**C4B63_40g29 Flagella associated protein in Trypanosoma cruzi**

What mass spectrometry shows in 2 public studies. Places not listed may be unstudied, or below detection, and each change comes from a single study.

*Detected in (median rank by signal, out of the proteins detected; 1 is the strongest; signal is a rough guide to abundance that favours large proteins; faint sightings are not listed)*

  cultured cells — no. 1500 of 3200 (1 study)
  trypomastigotes — no. 1500 of 2300 (1 study)
  cultured cells (Trypanosoma cruzi with Rattus norvegicus) — no. 2000 of 3100 (1 study)

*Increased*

  metacyclic trypomastigotes vs epimastigotes [Trypanosoma cruzi Sylvio X10 metacyclic trypomastigotes purified from culture vs Trypanosoma cruzi Sylvio X10 epimastigotes from axenic culture]: 1.9× (n=4)